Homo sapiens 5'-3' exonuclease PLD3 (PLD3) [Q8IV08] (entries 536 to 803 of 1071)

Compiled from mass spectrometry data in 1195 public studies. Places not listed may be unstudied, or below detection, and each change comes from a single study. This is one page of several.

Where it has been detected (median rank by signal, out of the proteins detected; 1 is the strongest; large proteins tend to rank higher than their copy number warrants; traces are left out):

- U937 cells  rank 2600 of 5400 (4 studies, 1700 to 3700)
- aortic smooth muscle cells  rank 2600 of 5300 (1 study)
- cartilage chondrocytes  rank 2000 of 3100 (1 study)
- prostate tumor orthograft (Homo sapiens with Mus musculus)  rank 2000 of 3100 (1 study)
- liver spheroids  rank 2800 of 5900 (1 study)
- ovarian clear cell carcinoma cells  rank 2900 of 6100 (1 study)
- bone marrow plasma cells  rank 2600 of 4900 (2 studies)
- SW480 cells  rank 3000 of 6900 (7 studies, 1600 to 3900)
- organotypic epidermis  rank 3000 of 6700 (1 study)
- TIG-3 cells  rank 3000 of 6700 (1 study)
- HFF cells infected with parasites (Toxoplasma gondii with Homo sapiens)  rank 2400 of 4000 (1 study)
- NCI-H838 cells  rank 2100 of 3100 (1 study)
- KGN cells  rank 2400 of 4100 (3 studies, 1300 to 2600)
- bronchial epithelial cells (Homo sapiens with Severe acute respiratory syndrome-related coronavirus)  rank 2700 of 5400 (1 study)
- CHME3 cells  rank 2300 of 3800 (1 study)
- bronchial epithelial cells (Homo sapiens with Severe acute respiratory syndrome coronavirus 2)  rank 2700 of 5400 (1 study)
- giant cell tumor of bone cells  rank 3200 of 7000 (1 study)
- neuroblastoma cells  rank 2300 of 3800 (1 study)
- occipital artery  rank 2500 of 4200 (1 study)
- placental villi (Homo sapiens with Zika virus)  rank 2100 of 3200 (1 study)
- HPAC cells  rank 3000 of 6100 (1 study)
- anterior lens capsule  rank 2800 of 5500 (1 study)
- Caco-2 cells (Homo sapiens with Severe acute respiratory syndrome coronavirus 2)  rank 2700 of 5100 (4 studies, 2400 to 3100)
- MDA-MB-231-LM2 cells  rank 2800 of 5600 (1 study)
- Ramos cells  rank 3100 of 6600 (3 studies, 2900 to 4500)
- TEX cells  rank 3100 of 6800 (1 study)
- pancreatic cancer cell lines  rank 2300 of 3500 (1 study)
- SCC13 cells  rank 2500 of 4400 (1 study)
- bronchial epithelial cells  rank 2800 of 5500 (1 study)
- GAMG cells  rank 3100 of 6600 (1 study)
- left ventricle  rank 2900 of 5600 (4 studies, 710 to 3400)
- mobilized peripheral blood CD34+ cells  rank 3500 of 8300 (1 study)
- HCCLM3 cells  rank 3000 of 5800 (1 study)
- blood neutrophils  rank 2500 of 4200 (4 studies, 1700 to 3300)
- SK-MEL-2 cells  rank 3200 of 6600 (1 study)
- testis  rank 3000 of 5700 (1 study)
- ES-2 cells  rank 2800 of 4800 (1 study)
- lung microvascular endothelial cells  rank 2700 of 4600 (1 study)
- OECM-1 cells  rank 3300 of 6700 (1 study)
- KG-1a cells  rank 3100 of 6000 (1 study)
- SK-N-BE(2) cells (Homo sapiens with Human alphaherpesvirus 3)  rank 3000 of 5600 (1 study)
- A549 cells (Homo sapiens with Simian adenovirus Y25 with Severe acute respiratory syndrome coronavirus 2)  rank 3200 of 6400 (1 study)
- MEL202 R625G-DEG cells  rank 3600 of 7900 (1 study)
- embryoid bodies  rank 3400 of 7200 (1 study)
- kidney tubular epithelial cells  rank 3900 of 9200 (1 study)
- 1321N1 cells  rank 4200 of 11000 (1 study)
- H460 cells  rank 3300 of 6500 (1 study)
- PSN1 cells  rank 3800 of 8900 (1 study)
- MUTZ-3 cells  rank 2600 of 4200 (1 study)
- Kasumi-1 cells  rank 2900 of 5000 (2 studies, 2200 to 3600)
- U1 cells (Homo sapiens with Human immunodeficiency virus 1)  rank 3300 of 6400 (1 study)
- VCaP cells  rank 3300 of 6300 (2 studies, 2100 to 4400)
- HPNE cells  rank 2900 of 4900 (1 study)
- THP-1 macrophages (Homo sapiens with Vaccinia virus)  rank 3500 of 7200 (1 study)
- HFFF-TERT fibroblasts (Homo sapiens with Human betaherpesvirus 5)  rank 3500 of 7000 (2 studies, 2400 to 4600)
- HEL cells  rank 3200 of 5500 (1 study)
- MM6 cells  rank 3300 of 5900 (1 study)
- skin organoid epidermis  rank 3600 of 7100 (1 study)
- HBEC3-KT cells  rank 2900 of 4600 (1 study)
- HCC1937 cells  rank 2800 of 4100 (1 study)
- interventricular septum  rank 3200 of 5400 (1 study)
- peripheral blood leukocytes  rank 2800 of 4100 (1 study)
- Jurkat cells  rank 3800 of 7500 (5 studies, 2200 to 5600)
- GP2d cells  rank 3500 of 6200 (1 study)
- A375 cells  rank 3500 of 6200 (9 studies, middle half 2900 to 4000)
- CD34+ hematopoietic stem/progenitor cells  rank 3700 of 7000 (1 study)
- Capan-2 cells  rank 3100 of 4900 (1 study)
- HFFF-TERT fibroblasts (Homo sapiens with Vaccinia virus)  rank 3700 of 6900 (2 studies, 3000 to 4500)
- ERα-CALUX cells  rank 3100 of 4700 (1 study)
- SK-MEL-147 cells  rank 4000 of 8000 (1 study)
- VL-17A cells  rank 3500 of 6100 (1 study)
- colon cancer cells  rank 3500 of 6100 (1 study)
- bladder cancer cell lines  rank 3200 of 4900 (1 study)
- A375R cells  rank 3400 of 5600 (1 study)
- peripheral blood mononuclear cells  rank 3600 of 6300 (3 studies, 2400 to 3700)
- HMC3 cells  rank 4100 of 8100 (2 studies, 2600 to 5600)
- A549 cells (Homo sapiens with Influenza B virus)  rank 3300 of 5300 (1 study)
- D283 Med cells  rank 4500 of 9600 (1 study)
- fibroblasts (Homo sapiens with Murine respirovirus)  rank 3900 of 7300 (1 study)
- HFFF-TERT fibroblasts (Homo sapiens with human cytomegalovirus)  rank 3900 of 7300 (1 study)
- Panc-1 cells  rank 4000 of 7500 (4 studies, 3500 to 4400)
- SK-BR-3 cells  rank 3500 of 5700 (2 studies, 3100 to 3800)
- Panc 10.05 cells  rank 3400 of 5500 (1 study)
- HFFF2 cells  rank 3900 of 6700 (1 study)
- SKOV3-IP1 cells  rank 3800 of 6300 (1 study)
- right atrium  rank 3500 of 5300 (1 study)
- tonsil  rank 3400 of 5000 (1 study)
- ME-1 cells  rank 3600 of 5800 (1 study)
- HUVEC-CS cells  rank 3700 of 5900 (1 study)
- heart left ventricle  rank 4000 of 6800 (2 studies, 3200 to 4800)
- urothelial cells  rank 4200 of 7500 (1 study)
- HFFF-TERT fibroblasts  rank 4000 of 6900 (2 studies, 3500 to 4600)
- SET-2 cells  rank 3800 of 5900 (1 study)
- WM239A cells  rank 4200 of 7200 (1 study)
- MCF7 and T47D cells  rank 4200 of 7400 (1 study)
- left atrium  rank 3600 of 5300 (1 study)
- SW1990 cells  rank 4100 of 7000 (1 study)
- MD55A3 cells  rank 4300 of 7700 (1 study)
- OVCAR-8 cells  rank 4100 of 6600 (1 study)
- PEO1 cells  rank 4000 of 6300 (1 study)
- JJN-3 cells  rank 4700 of 8400 (1 study)
- transplanted colon organoids  rank 4200 of 6700 (1 study)
- A-498 cells  rank 4500 of 7400 (1 study)
- kidney tubulointerstitium  rank 4300 of 6800 (1 study)
- fibroblasts (Homo sapiens with human cytomegalovirus)  rank 4300 of 6600 (1 study)
- luminal progenitor cells  rank 4100 of 5800 (1 study)
- RC-K8 cells  rank 4900 of 7800 (1 study)
- enteroids  rank 4400 of 6300 (1 study)
- 1BR3-hTERT cells  rank 4900 of 7400 (1 study)
- urothelial cells (Homo sapiens with BK polyomavirus)  rank 5000 of 7500 (1 study)
- colon organoids  rank 5000 of 7500 (1 study)
- BT-20 cells  rank 5400 of 8100 (1 study)
- renal proximal tubular epithelial cells  rank 5200 of 7500 (1 study)
- OCI-Ly1 cells  rank 5400 of 7900 (1 study)
- NCI-H929 cells  rank 5600 of 8500 (1 study)
- NALM-6 cells  rank 5500 of 8100 (1 study)
- LS1034 cells  rank 5500 of 7900 (1 study)

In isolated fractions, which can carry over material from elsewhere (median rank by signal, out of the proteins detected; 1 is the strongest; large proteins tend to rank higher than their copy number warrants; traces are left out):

- A549 cells, late endosomes (Homo sapiens with Influenza A virus)  rank 15 of 7200 (1 study)
- HEK293T cells, lysosomes  rank 19 of 2700 (1 study)
- IMR-90 cells, lysosomes  rank 14 of 1300 (1 study)
- A549 cells, early endosomes (Homo sapiens with Influenza A virus)  rank 60 of 7400 (1 study)
- SK-N-BE(2)-C cells, plasma membrane  rank 110 of 4900 (1 study)
- substantia nigra, neuromelanin granules  rank 97 of 1800 (1 study)
- NB-EBC1 cells, plasma membrane  rank 170 of 5000 (1 study)
- K562 cells, lysosomes  rank 160 of 3700 (1 study)
- urine, extracellular vesicles  rank 130 of 2200 (4 studies, 120 to 190)
- Kelly cells, plasma membrane  rank 190 of 3400 (1 study)
- NBL-S cells, plasma membrane  rank 230 of 4800 (1 study)
- K562 cells, mitochondria insoluble fraction  rank 180 of 2700 (1 study)
- SH-SY5Y cells, plasma membrane  rank 290 of 4600 (1 study)
- substantia nigra pars compacta, neuromelanin granules  rank 150 of 1200 (1 study)
- vascular smooth muscle cells, extracellular vesicles  rank 340 of 3900 (1 study)
- SH-SY5Y cells, cell surface  rank 270 of 2300 (1 study)
- N/TERT keratinocytes, culture medium  rank 160 of 740 (1 study)
- SH-SY5Y cells, mitochondria  rank 320 of 3000 (1 study)
- HepG2 cells, mitochondria  rank 250 of 1700 (1 study)
- MIA PaCa-2 cells, culture medium  rank 200 of 1100 (1 study)
- NGP cells, plasma membrane  rank 460 of 5500 (1 study)
- myoblasts, membranes  rank 360 of 3000 (1 study)
- IMR-90 cells, soluble fraction  rank 570 of 7100 (1 study)
- MRC-5 cells, membranes  rank 360 of 2800 (1 study)
- IMR-5 cells, plasma membrane  rank 470 of 4500 (1 study)
- HEK293 cells, exported nanoparticle-condensate complexes  rank 360 of 2500 (1 study)
- engineered vascular tissue, ECM-enriched extract (guanidine)  rank 640 of 7800 (1 study)
- cerebrospinal fluid, bead-enriched fraction  rank 220 of 880 (1 study)
- engineered vascular tissue, soluble extract  rank 680 of 8100 (1 study)
- HEK293 cells, mitochondria  rank 550 of 5200 (4 studies, 340 to 1100)
- lung, insoluble fraction  rank 280 of 1400 (1 study)
- K562 cells, mitochondria soluble fraction  rank 370 of 2200 (1 study)
- rhabdomyosarcoma cells, membranes  rank 550 of 4500 (1 study)
- K562 cells, extracellular vesicles  rank 290 of 1200 (1 study)
- colorectal cancer organoids, culture medium  rank 520 of 3700 (1 study)
- iPSC-derived cardiomyocytes, culture medium  rank 340 of 1500 (1 study)
- HEK293F cells, cytoplasm  rank 660 of 5700 (1 study)
- lung, extracellular vesicles  rank 390 of 1800 (1 study)
- HCC4018 cells, culture medium  rank 360 of 1500 (1 study)
- bronchoalveolar lavage fluid, depleted of abundant proteins  rank 380 of 1700 (1 study)
- K562 cells, lysosomal insoluble fraction  rank 580 of 3600 (1 study)
- circulating angiogenic cells, culture medium  rank 320 of 1100 (1 study)
- HEK293 cells, soluble fraction  rank 640 of 4300 (1 study)
- IMR-90 cells, insoluble fraction  rank 840 of 7300 (1 study)
- HEK293F cells, microsomes  rank 590 of 3500 (1 study)
- HCT116 cells, membranes  rank 630 of 3800 (1 study)
- iPSC-derived motor neurons, synaptosomes  rank 590 of 3300 (1 study)
- amniotic fluid, extracellular vesicles  rank 670 of 4100 (2 studies, 540 to 790)
- cerebrospinal fluid, extracellular vesicles  rank 380 of 1300 (1 study)
- SK-N-AS cells, plasma membrane  rank 700 of 4400 (1 study)
- NLF cells, plasma membrane  rank 720 of 4300 (1 study)
- OMM2.5 cells, extracellular vesicles  rank 440 of 1600 (1 study)
- H1299 cells, nuclear inclusions  rank 630 of 3300 (1 study)
- iPSC-derived cortical neurons, insoluble fraction  rank 630 of 3200 (1 study)
- NCI-H2081 cells, culture medium  rank 420 of 1400 (1 study)
- N/TERT keratinocytes, cell surface  rank 640 of 2800 (1 study)
- Expi293F cells, extracellular vesicles  rank 640 of 2900 (1 study)
- foreskin fibroblasts, cytoplasm  rank 940 of 5900 (1 study)
- iPSC-derived astrocytes, culture medium  rank 710 of 3100 (1 study)
- metastatic melanoma tissue, extracellular vesicles  rank 1000 of 6000 (1 study)
- iPSC-derived astrocytes, extracellular vesicles (Homo sapiens with JC polyomavirus)  rank 800 of 3600 (1 study)
- white matter, extracellular vesicles  rank 800 of 3500 (1 study)
- K562 cells, mitochondria  rank 850 of 3100 (1 study)
- iPSC-derived astrocytes, extracellular vesicles  rank 920 of 3600 (1 study)
- kidney organoids, extracellular matrix  rank 940 of 3500 (1 study)
- neuroblastoma xenograft, plasma membrane  rank 1000 of 4300 (1 study)
- MDA-MB-231 cells, membranes  rank 1000 of 4300 (1 study)
- angular gyrus, Sarkosyl-soluble fraction  rank 1000 of 4000 (1 study)
- iPSC-derived cardiac fibroblast matrix, decellularized extracellular matrix  rank 1200 of 5700 (1 study)
- kidney organoids, cellular fraction  rank 1000 of 4100 (1 study)
- angular gyrus, sarkosyl-insoluble fraction  rank 1500 of 7500 (1 study)
- HEK293 cells, nucleoplasm  rank 1100 of 4000 (1 study)
- glioblastoma cells, mitochondria-associated membranes  rank 2000 of 7500 (1 study)

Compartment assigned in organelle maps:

- lysosome  U2OS cells, Flp-In 293 cells, MRC-5 cells, fibroblasts, HFFF2 cells, liver, HEK293 cells, SGBS adipocytes, SGBS preadipocytes, iNeurons, CFBE41o- cells, A549 cells

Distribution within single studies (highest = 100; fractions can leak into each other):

- autonomic ganglia cancer cell lines 100, soft tissue cancer cell lines 43, central nervous system cancer cell lines 33, ovary cancer cell lines 29, down to haematopoietic and lymphoid cancer cell lines 11
- BT-549 cells 100, HCC1187 cells 47, SK-BR-3 cells 38, HCC70 cells 38, down to LCC2 cells 28
- BT-549 cells 100, HCC1599 cells 36, HCC2157 cells 29, MDA-MB-231 cells 29, down to MDA-MB-453 cells 23
- cortical neurons 100, neural progenitor cells 50, induced pluripotent stem cells 39
- Kupffer cells 100, hepatic stellate cells 72, liver sinusoidal endothelial cells 17, hepatocytes 7
- embryoid bodies 100, induced pluripotent stem cells 84, foreskin fibroblasts 40
- induced pluripotent stem cells 100, HT-29 cells 29, RKO cells 11
- embryonic stem cells 100, embryoid bodies 97, foreskin fibroblasts 58
- ML-2 cells 100, OCI-AML3 cells 88, THP-1 cells 41, EOL-1 cells 38, down to SIG-M5 cells 1
- SK-MEL-3 cells 100, G-361 cells 90, RPMI-7951 cells 56, A375 cells 24, down to SK-MEL-1 cells 17
- COG-LL-317 cells 100, KARPAS-45 cells 90, MOLT-13 cells 86, ALL-PO cells 83, down to MHH-CALL-3 cells 23
- TT cells 100, COR-L24 cells 23, SU.86.86 cells 14, KYSE-270 cells 1
- SK-N-AS cells 100, HEK293T cells 21, CAL-33 cells 17, Jurkat cells 7
- stromal vascular fraction 100, adipocytes 37, white adipose tissue 34
- SNU-182 cells 100, Hep3B cells 67, Huh7 cells 35, PLC/PRF/5 cells 18, down to HuH-1 cells 7
- NCI-H2030 cells 100, BLM cells 33, K562 cells 31, NCI-H1975 cells 22, down to SK-MEL-147 cells 10
- HPAC cells 100, Panc 10.05 cells 67, SW1990 cells 48, MIA PaCa-2 cells 48, down to PANC-1 cells 8
- HepG2 cells 100, K562 cells 92, LNCaP cells 49, GAMG cells 49, down to Jurkat cells 7
- astrocytes 100, GIN31 cells 14, GIN28 cells 8, GIN8 cells 7
- astrocytes membranes 100, GIN31 cells membranes 30, GIN8 cells membranes 16, GIN28 cells membranes 14
- NIH:OVCAR-3 cells 100, CaOV3 cells 29, KURAMOCHI cells 22, A2780 cells 20, down to JHOC-5 cells 3
- fractions of neural stem cells: cytosol 100, whole 84, nucleus 47
- NOMO-1 cells 100, MOLM-16 cells 50, K562 cells 35
- BT-549 cells 100, MDA-MB-231 cells 24, MCF10A cells 7
- fractions of HEK293T cells: REEP5-positive ER membrane vesicles 100, microsomes 48, whole 25
- fractions of HEK293T cells: SEC61b-positive ER membrane vesicles 100, microsomes 43, whole 25
- fractions of MDA-MB-231 cells: blebbisomes 100, motile vesicles 59, small extracellular vesicles 59, large extracellular vesicles 35

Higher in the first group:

- 6 Gy irradiation (48 h) vs untreated, in PBRM1 knockout cells — human 1BR3-hTERT immortalized fibroblasts — 1.9× (n=2)
- long-term zinc treatment vs untreated — human 22Rv1 prostate cancer cells — 1.9× (n=3)
- dBET6-resistant vs parental — human A1847 ovarian cancer cells — 2× (n=4)
- thalidomide-degrader-resistant vs parental — human A1847 ovarian cancer cells — 1.9× (n=4)
- A922500 (DGAT1 inhibitor, 72 h) vs untreated — human A375 melanoma cells — 2× (n=3)
- gemcitabine (20 nM, 24 h) vs untreated — human A375 melanoma cells — 1.6× (n=3)
- vemurafenib (24 h) vs untreated — human A375 melanoma cells — 2× (n=3)
- gefitinib (48 h) vs untreated, both with control siRNA — human A431 epidermoid carcinoma cells — 1.3× (n=3)
- gefitinib (48 h) vs untreated, both with BCL6 siRNA — human A431 epidermoid carcinoma cells — 1.3× (n=3)
- actinomycin D + nutlin-3a vs untreated — human A549 lung carcinoma cells (lysate) — 7.8× (n=3)
- NS1 G184R vs NS1 G184 virus (dsRNA-binding mutant, F103/M106 background) — human A549 cells — 1.7× (n=6)
- bleomycin (60 ug/mL, 72 h) vs DMSO control — human A549 lung adenocarcinoma cells — 2.1× (n=5)
- doxycycline-induced EWSR1-FLI1 knockdown vs untreated — human A673 Ewing sarcoma cells with doxycycline-inducible EWSR1-FLI1 shRNA — 2.1× (n=3)
- HSL siRNA knockdown vs control GFP siRNA — conditioned medium of human adipocytes differentiated in culture from adipose-derived stem cells — 1.6× (n=8)
- adrenocortical tumour vs normal adrenal tissue — adrenal gland tissue from children — 1.8× (n=32)
- term vs second trimester gestation — extracellular vesicles isolated from human amniotic fluid — 2.5× (n=6)
- 20 µM E2 vs untreated — human BT474 breast cancer cells — 1.5× (n=4)
- BT-549 triple-negative breast cancer cells vs non-tumorigenic MCF-10A cells — human BT-549 breast cancer cells vs human MCF-10A breast epithelial cells — 14× (n=9)
- doxycycline-induced EWSR1-FLI1 knockdown vs untreated — human CHLA-10 Ewing sarcoma cells with doxycycline-inducible EWSR1-FLI1 shRNA — 1.6× (n=3)
- 1% O2 vs 20% O2 for 7 days — primary human coronary artery endothelial cells cultured for 7 days — 2.3× (n=5)
- neurons vs neural progenitor cells — cortical neurons differentiated from human induced pluripotent stem cells vs neural progenitor cells differentiated from human induced pluripotent stem cells — 1.9× (n=6)
- cortical organoids (IDMA medium) vs undifferentiated iPSCs — 10-week cortical organoids differentiated from human induced pluripotent stem cells vs human induced pluripotent stem cells (UCLiOO017-A-1 line) — 1.9× (n=3)
- cortical organoids (BrainPhys medium) vs undifferentiated iPSCs — 10-week cortical organoids differentiated from human induced pluripotent stem cells vs human induced pluripotent stem cells (UCLiOO017-A-1 line) — 2.8× (n=3)
- covalent PIN1 inhibitor CL41 vs DMSO — cultured human cells — 1.3× (n=2)
- covalent PIN1 inhibitor CL71 vs DMSO — cultured human cells — 1.5× (n=2)
- Torin plus ATR inhibitor vs Torin alone — cultured human cells (FamC set) — 1.4× (n=4)
- LIN28B siRNA vs non-targeting control siRNA — human Daoy medulloblastoma cells — 1.6× (n=3)
- conversion into adipocyte-like cells vs non-converted fibroblasts — normal human dermal fibroblasts cultured in vitro — 2.6× (n=6)
- doxycycline-induced EWSR1-FLI1 knockdown vs untreated — human EW-1 Ewing sarcoma cells with doxycycline-inducible EWSR1-FLI1 shRNA — 2.1× (n=3)
- doxycycline-induced EWSR1-FLI1 knockdown vs untreated — human EW-22 Ewing sarcoma cells with doxycycline-inducible EWSR1-FLI1 shRNA — 2.2× (n=3)
- doxycycline-induced EWSR1-ERG knockdown vs untreated — human EW-3 Ewing sarcoma cells with doxycycline-inducible EWSR1-ERG shRNA — 1.7× (n=3)
- p53 signature vs FOXJ1-negative epithelium — laser-microdissected epithelial cells from human fallopian tube lesions and high-grade serous carcinoma — 1.6× (n=5)
- invasive carcinoma vs FOXJ1-negative epithelium — laser-microdissected epithelial cells from human fallopian tube lesions and high-grade serous carcinoma — 2.2× (n=6)
- YRDC knockdown vs control knockdown, both in high threonine medium — human GSC456 glioblastoma stem cells — 1.3× (n=4)
- chloroquine vs untreated — human Hap1 cells — 3.7× (n=2)
- chloroquine vs untreated, both DDI2 knockout — human Hap1 cells — 3.3× (n=2)
- gefitinib-resistant HCC827/GR vs parental HCC827 — human HCC827 lung adenocarcinoma cells — 1.9× (n=3)
- Melissa officinalis extract (375 µg/ml, 48 h) vs vehicle control — human HCT116 colorectal carcinoma cells — 1.3× (n=3)
- CSC-enriched spheroids in serum-free 3D culture vs adherent parental cells in serum-containing medium — human HCT116 colorectal cancer cells — 2× (n=3)
- MRPS27 knockout vs wild type — human HEK293 cells — 1.6× (n=4)
- MRPS31 knockout vs wild type — human HEK293 cells — 1.5× (n=4)
- alternative oxidase expression vs none, in COX6B1 knockout cells — human HEK293 cells — 2.1× (n=3, technical repeats)
- AOX expression in COX6B1 knockout vs COX6B1 knockout — human HEK293 cells — 2.1× (n=3)
- ATPAF1, ATPAF2 and FMC1 triple knockout vs wild type — mitoplasts from human HEK293 cells — 1.8× (n=2)
- chronic heat stress 39 °C for 1 day vs 37 °C, wild type — human HEK293T cells — 1.9× (n=3)
- chronic heat stress 39 °C for 4 days vs 37 °C, wild type — human HEK293T cells — 1.8× (n=3)
- chronic heat stress 39 °C for 4 days vs 37 °C, Hsp90α knockout — human HEK293T cells — 1.8× (n=3)
- cysteine-free medium vs complete medium (24 h) — human HEK293T cells — 1.7× (n=4)
- MG132 vs DMSO in complete medium — human HEK293T cells — 1.7× (n=4)